**Francisella tularensis Uncharacterized protein (FTN_0290)**

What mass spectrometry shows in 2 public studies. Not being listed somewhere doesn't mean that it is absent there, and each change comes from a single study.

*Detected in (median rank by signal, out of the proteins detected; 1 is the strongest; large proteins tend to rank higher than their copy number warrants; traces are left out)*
  cultured cells	rank 820 of 1300 (1 study)

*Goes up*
  lpxD1 null mutant vs wild type, both at 18 °C, in membrane-enriched fraction of Francisella tularensis subsp. novicida U112 cultures: 3.3-fold (n=3)
  lpxD1 null mutant vs wild type, both at 21 °C, in membrane-enriched fraction of Francisella tularensis subsp. novicida U112 cultures: 2.3-fold (n=3)
  lpxD1 null mutant vs wild type, both at 25 °C, in membrane-enriched fraction of Francisella tularensis subsp. novicida U112 cultures: 3-fold (n=3)